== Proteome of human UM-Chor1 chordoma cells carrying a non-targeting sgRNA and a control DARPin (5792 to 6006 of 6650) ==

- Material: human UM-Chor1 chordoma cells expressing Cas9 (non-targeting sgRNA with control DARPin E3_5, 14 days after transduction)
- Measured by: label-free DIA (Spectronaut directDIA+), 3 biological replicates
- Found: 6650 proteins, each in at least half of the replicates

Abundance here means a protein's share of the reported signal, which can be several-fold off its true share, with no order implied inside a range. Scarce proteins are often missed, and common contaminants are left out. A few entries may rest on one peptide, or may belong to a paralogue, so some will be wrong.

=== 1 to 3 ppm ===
ABAT (4-aminobutyrate aminotransferase, mitochondrial) [P80404]; ABCB11 (Bile salt export pump) [O95342]; ABCB4 (Phosphatidylcholine translocator ABCB4) [P21439]; ACP6 (Lysophosphatidic acid phosphatase type 6) [Q9NPH0]; AGRN (Agrin) [O00468]; AKAP9 (A-kinase anchor protein 9) [Q99996]; AKR1C1 (Aldo-keto reductase family 1 member C1) [Q04828]; AMZ2 (Archaemetzincin-2) [Q86W34]; ANKRD50 (Ankyrin repeat domain-containing protein 50) [Q9ULJ7]; ARHGAP29 (Rho GTPase-activating protein 29) [Q52LW3]; ARHGAP5 (Rho GTPase-activating protein 5) [Q13017]; ATP9B (Probable phospholipid-transporting ATPase IIB) [O43861]; AURKA (Aurora kinase A) [O14965]; B4GALNT1 (Beta-1,4 N-acetylgalactosaminyltransferase 1) [Q00973].
BAP1 (Ubiquitin carboxyl-terminal hydrolase BAP1) [Q92560]; BLTP3B (Bridge-like lipid transfer protein family member 3B) [A0JNW5]; BRD2 (Bromodomain-containing protein 2) [P25440]; BUB1B (Mitotic checkpoint serine/threonine-protein kinase BUB1 beta) [O60566]; C1QTNF3 (Complement C1q tumor necrosis factor-related protein 3) [Q9BXJ4]; CAPN5 (Calpain-5) [O15484]; CDCA5 (Sororin) [Q96FF9]; CEP78 (Centrosomal protein of 78 kDa) [Q5JTW2]; CHCHD4 (Mitochondrial intermembrane space import and assembly protein 40) [Q8N4Q1]; CHD3 (Chromodomain-helicase-DNA-binding protein 3) [Q12873]; CLIC6/CLIC5 (Chloride intracellular channel protein 6) [Q96NY7]; COL1A2 (Collagen alpha-2(I) chain) [P08123]; COMMD9 (COMM domain-containing protein 9) [Q9P000]; CRMP1 (Dihydropyrimidinase-related protein 1) [Q14194].
CRYBG3 (Very large A-kinase anchor protein) [Q68DQ2]; DDR1 (Epithelial discoidin domain-containing receptor 1) [Q08345]; DENND1A (DENN domain-containing protein 1A) [Q8TEH3]; DENND5A (DENN domain-containing protein 5A) [Q6IQ26]; DHTKD1 (2-oxoadipate dehydrogenase complex component E1) [Q96HY7]; DPCD (Protein DPCD) [Q9BVM2]; EAPP (E2F-associated phosphoprotein) [Q56P03]; ELAC1 (Zinc phosphodiesterase ELAC protein 1) [Q9H777]; EML1 (Echinoderm microtubule-associated protein-like 1) [O00423]; ENPP4 (Bis(5'-adenosyl)-triphosphatase ENPP4) [Q9Y6X5]; ENSEMBL:ENSBTAP00000016046 (taurus) similar to fibulin-1 C isoform 1); ERCC4 (DNA repair endonuclease XPF) [Q92889]; ETNK1 (Ethanolamine kinase 1) [Q9HBU6]; ETV5/ETV4/ETV1 (ETS translocation variant 5) [P41161].
FAM111B (Serine protease FAM111B) [Q6SJ93]; FAM118A (Protein FAM118A) [Q9NWS6]; FAM135B (Protein FAM135B) [Q49AJ0]; FAM234A (Protein FAM234A) [Q9H0X4]; FAM76B (Protein FAM76B) [Q5HYJ3]; FANCI (Fanconi anemia group I protein) [Q9NVI1]; FBXW8 (F-box/WD repeat-containing protein 8) [Q8N3Y1]; FECH (Ferrochelatase, mitochondrial) [P22830]; FEM1B (Protein fem-1 homolog B) [Q9UK73]; FLVCR2 (Choline/ethanolamine transporter FLVCR2) [Q9UPI3]; GALNT11 (Polypeptide N-acetylgalactosaminyltransferase 11) [Q8NCW6]; GAS2L1 (GAS2-like protein 1) [Q99501]; GLCCI1 (Glucocorticoid-induced transcript 1 protein) [Q86VQ1]; GM2A (Ganglioside GM2 activator) [P17900].
GORAB (RAB6-interacting golgin) [Q5T7V8]; GPALPP1 (GPALPP motifs-containing protein 1) [Q8IXQ4]; GSTCD (Glutathione S-transferase C-terminal domain-containing protein) [Q8NEC7]; H2BC20P/H2BC19P (Putative histone H2B type 2-C) [Q6DN03]; HAUS3 (HAUS augmin-like complex subunit 3) [Q68CZ6]; HCFC2 (Host cell factor 2) [Q9Y5Z7]; HTRA1 (Serine protease HTRA1) [Q92743]; KCTD2 (BTB/POZ domain-containing protein KCTD2) [Q14681]; KCTD6 (BTB/POZ domain-containing protein KCTD6) [Q8NC69]; KCTD7 (BTB/POZ domain-containing protein KCTD7) [Q96MP8]; KDM4B (Lysine-specific demethylase 4B) [O94953]; KEAP1 (Kelch-like ECH-associated protein 1) [Q14145]; KIF5C (Kinesin heavy chain isoform 5C) [O60282]; KIRREL1 (Kin of IRRE-like protein 1) [Q96J84].
KLHL11 (Kelch-like protein 11) [Q9NVR0]; LIMS2 (LIM and senescent cell antigen-like-containing domain protein 2) [Q7Z4I7]; LMBR1L/LMBR1 (Protein LMBR1L) [Q6UX01]; LYRM2 (LYR motif-containing protein 2) [Q9NU23]; MAB21L3 (Protein mab-21-like 3) [Q8N8X9]; MAD2L1BP (MAD2L1-binding protein) [Q15013]; MALSU1 (Mitochondrial assembly of ribosomal large subunit protein 1) [Q96EH3]; MAU2 (MAU2 chromatid cohesion factor homolog) [Q9Y6X3]; MBD3 (Methyl-CpG-binding domain protein 3) [O95983]; MBNL2 (Muscleblind-like protein 2) [Q5VZF2]; MCEE (Methylmalonyl-CoA epimerase, mitochondrial) [Q96PE7]; MED31 (Mediator of RNA polymerase II transcription subunit 31) [Q9Y3C7]; MFSD6 (Major facilitator superfamily domain-containing protein 6) [Q6ZSS7]; MIEN1 (Migration and invasion enhancer 1) [Q9BRT3].
MMAA (Methylmalonic aciduria type A protein, mitochondrial) [Q8IVH4]; MPV17 (Mitochondrial inner membrane protein Mpv17) [P39210]; MPV17L2 (Mpv17-like protein 2) [Q567V2]; MRAS (Ras-related protein M-Ras) [O14807]; MRPL50 (Large ribosomal subunit protein mL50) [Q8N5N7]; MRS2 (Magnesium transporter MRS2 homolog, mitochondrial) [Q9HD23]; MT-ND1 (NADH-ubiquinone oxidoreductase chain 1) [P03886]; MT-ND2 (NADH-ubiquinone oxidoreductase chain 2) [P03891]; MTRF1L (Peptide chain release factor 1-like, mitochondrial) [Q9UGC7]; MYO9A (Unconventional myosin-IXa) [B2RTY4]; NAA80 (N-alpha-acetyltransferase 80) [Q93015]; NABP2 (SOSS complex subunit B1) [Q9BQ15]; NAGLU (Alpha-N-acetylglucosaminidase) [P54802]; NANP (N-acylneuraminate-9-phosphatase) [Q8TBE9].
NBEA (Neurobeachin) [Q8NFP9]; NCBP2AS2 (Protein NCBP2AS2) [Q69YL0]; NCOA7 (Nuclear receptor coactivator 7) [Q8NI08]; NDUFA12 (NADH dehydrogenase [ubiquinone] 1 alpha subcomplex subunit 12) [Q9UI09]; NDUFAF6 (NADH dehydrogenase (ubiquinone) complex I, assembly factor 6) [Q330K2]; NDUFB11 (NADH dehydrogenase [ubiquinone] 1 beta subcomplex subunit 11, mitochondrial) [Q9NX14]; NDUFS6 (NADH dehydrogenase [ubiquinone] iron-sulfur protein 6, mitochondrial) [O75380]; NEDD9 (Enhancer of filamentation 1) [Q14511]; NEK6 (Serine/threonine-protein kinase Nek6) [Q9HC98]; NFAT5 (Nuclear factor of activated T-cells 5) [O94916]; NFU1 (NFU1 iron-sulfur cluster scaffold homolog, mitochondrial) [Q9UMS0]; NFYC (Nuclear transcription factor Y subunit gamma) [Q13952]; NR2C2 (Nuclear receptor subfamily 2 group C member 2) [P49116]; NRBF2 (Nuclear receptor-binding factor 2) [Q96F24].
NUF2 (Kinetochore protein Nuf2) [Q9BZD4]; NUP62 (Nuclear pore glycoprotein p62) [P37198]; NUSAP1 (Nucleolar and spindle-associated protein 1) [Q9BXS6]; OR13D1 (Olfactory receptor 13D1) [Q8NGV5]; PABPC1L (Polyadenylate-binding protein 1-like) [Q4VXU2]; PAK1 (Serine/threonine-protein kinase PAK 1) [Q13153]; PAXIP1 (PAX-interacting protein 1) [Q6ZW49]; PCIF1 (mRNA (2'-O-methyladenosine-N(6)-)-methyltransferase) [Q9H4Z3]; PEMT (Phosphatidylethanolamine N-methyltransferase) [Q9UBM1]; PIGB (GPI alpha-1,2-mannosyltransferase 3) [Q92521]; PIGO (GPI ethanolamine phosphate transferase 3, catalytic subunit) [Q8TEQ8]; PIGQ (Phosphatidylinositol N-acetylglucosaminyltransferase subunit Q) [Q9BRB3]; PIK3R2 (Phosphatidylinositol 3-kinase regulatory subunit beta) [O00459]; PLA1A (Phospholipase A1 member A) [Q53H76].
PLEKHG3 (Pleckstrin homology domain-containing family G member 3) [A1L390]; PLEKHN1 (Pleckstrin homology domain-containing family N member 1) [Q494U1]; PLXNB1 (Plexin-B1) [O43157]; PNISR (Arginine/serine-rich protein PNISR) [Q8TF01]; POLR3B (DNA-directed RNA polymerase III subunit RPC2) [Q9NW08]; POTEKP (Putative beta-actin-like protein 3) [Q9BYX7]; POU2F1 (POU domain, class 2, transcription factor 1) [P14859]; PPP3CB (Serine/threonine-protein phosphatase 2B catalytic subunit beta isoform) [P16298]; PRKD1 (Serine/threonine-protein kinase D1) [Q15139]; PRNP (Major prion protein) [P04156]; PROS1 (Vitamin K-dependent protein S) [P07224]; PRPF18 (Pre-mRNA-splicing factor 18) [Q99633]; PSEN1 (Presenilin-1) [P49768]; PTOV1 (Prostate tumor-overexpressed gene 1 protein) [Q86YD1].
PTPN2 (Tyrosine-protein phosphatase non-receptor type 2) [P17706]; PXDNL (Probable oxidoreductase PXDNL) [A1KZ92]; RAMAC (RNA guanine-N7 methyltransferase activating subunit) [Q9BTL3]; RASSF4 (Ras association domain-containing protein 4) [Q9H2L5]; RCN3 (Reticulocalbin-3) [Q96D15]; RFX5 (DNA-binding protein RFX5) [P48382]; RHBDF1 (Inactive rhomboid protein 1) [Q96CC6]; RMND5A (E3 ubiquitin-protein transferase RMND5A) [Q9H871]; RNF185 (E3 ubiquitin-protein ligase RNF185) [Q96GF1]; RTKN (Rhotekin) [Q9BST9]; RXRB (Retinoic acid receptor RXR-beta) [P28702]; SAMD4B (Protein Smaug homolog 2) [Q5PRF9]; SARG (Specifically androgen-regulated gene protein) [Q9BW04]; SCAF11 (Protein SCAF11) [Q99590].
SCNM1 (Sodium channel modifier 1) [Q9BWG6]; SESTD1 (SEC14 domain and spectrin repeat-containing protein 1) [Q86VW0]; SFSWAP (Splicing factor, suppressor of white-apricot homolog) [Q12872]; SGK3 (Serine/threonine-protein kinase Sgk3) [Q96BR1]; SH2B1 (SH2B adapter protein 1) [Q9NRF2]; SIDT2 (SID1 transmembrane family member 2) [Q8NBJ9]; SLC1A1 (Excitatory amino acid transporter 3) [P43005]; SLC25A16 (Solute carrier family 25 member 16) [P16260]; SLC36A1 (Proton-coupled amino acid transporter 1) [Q7Z2H8]; SLC46A3 (Lysosomal proton-coupled steroid conjugate and bile acid symporter SLC46A3) [Q7Z3Q1]; SLC48A1 (Heme transporter HRG1) [Q6P1K1]; SLU7 (Pre-mRNA-splicing factor SLU7) [O95391]; SMIM1 (Small integral membrane protein 1) [B2RUZ4]; SOX6 (Transcription factor SOX-6) [P35712].
SPARC (SPARC) [P09486]; ST7 (Suppressor of tumorigenicity 7 protein) [Q9NRC1]; STARD13 (StAR-related lipid transfer protein 13) [Q9Y3M8]; STOML1 (Stomatin-like protein 1) [Q9UBI4]; SUMO1 (Small ubiquitin-related modifier 1) [P63165]; SUZ12 (Polycomb protein SUZ12) [Q15022]; TARBP2 (RISC-loading complex subunit TARBP2) [Q15633]; Tax_Id=9606 [H-INV:HIT000292931]; TENT4B (Terminal nucleotidyltransferase 4B) [Q8NDF8]; TFPT (TCF3 fusion partner) [P0C1Z6]; THBS1 (Thrombospondin-1) [P07996]; TIMP1 (Metalloproteinase inhibitor 1) [P01033]; TLE2 (Transducin-like enhancer protein 2) [Q04725]; TLE3 (Transducin-like enhancer protein 3) [Q04726].
TLE5 (TLE family member 5) [Q08117]; TMF1 (TATA element modulatory factor) [P82094]; TNC (Tenascin) [P24821]; TNFAIP8 (Tumor necrosis factor alpha-induced protein 8) [O95379]; TONSL (Tonsoku-like protein) [Q96HA7]; TPRN (Taperin) [Q4KMQ1]; TPST2 (Protein-tyrosine sulfotransferase 2) [O60704]; TSPAN7 (Tetraspanin-7) [P41732]; TSR2 (Pre-rRNA-processing protein TSR2 homolog) [Q969E8]; TTC7A (Tetratricopeptide repeat protein 7A) [Q9ULT0]; TUBGCP6 (Gamma-tubulin complex component 6) [Q96RT7]; TUSC1 (Tumor suppressor candidate gene 1 protein) [Q2TAM9]; TYW1 (S-adenosyl-L-methionine-dependent tRNA 4-demethylwyosine synthase TYW1) [Q9NV66]; TYW3 (tRNA wybutosine-synthesizing protein 3 homolog) [Q6IPR3].
UBE2B (Ubiquitin-conjugating enzyme E2 B) [P63146]; UBE2F (NEDD8-conjugating enzyme UBE2F) [Q969M7]; UBQLN4 (Ubiquilin-4) [Q9NRR5]; UGGT2 (UDP-glucose:glycoprotein glucosyltransferase 2) [Q9NYU1]; UQCC5 (Ubiquinol-cytochrome c reductase complex assembly factor 5) [Q8WVI0]; USF2 (Upstream stimulatory factor 2) [Q15853]; USP46 (Ubiquitin carboxyl-terminal hydrolase 46) [P62068]; VARS2 (Valine--tRNA ligase, mitochondrial) [Q5ST30]; WAC (WW domain-containing adapter protein with coiled-coil) [Q9BTA9]; WBP4 (WW domain-binding protein 4) [O75554]; WDR73 (Integrator complex assembly factor WDR73) [Q6P4I2]; ZCCHC10 (Zinc finger CCHC domain-containing protein 10) [Q8TBK6]; ZDHHC17 (Palmitoyltransferase ZDHHC17) [Q8IUH5]; ZDHHC20 (Palmitoyltransferase ZDHHC20) [Q5W0Z9].
ZDHHC21 (Palmitoyltransferase ZDHHC21) [Q8IVQ6]; ZFC3H1 (Zinc finger C3H1 domain-containing protein) [O60293]; ZNF318 (Zinc finger protein 318) [Q5VUA4]; ZNF609 (Zinc finger protein 609) [O15014]; ZWILCH (Protein zwilch homolog) [Q9H900].